Cops4 (COP9 signalosome complex subunit 4), Cricetulus griseus [G3IA32]

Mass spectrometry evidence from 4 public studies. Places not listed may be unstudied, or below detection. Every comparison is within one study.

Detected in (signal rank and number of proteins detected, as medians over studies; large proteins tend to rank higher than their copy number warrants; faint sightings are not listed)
CHO cells  rank 360 of 1100 (1 study)
CHO-K1 cells  rank 750 of 4400 (3 studies, 500 to 890)
CHO-K1GS cells  rank 1100 of 4700 (1 study)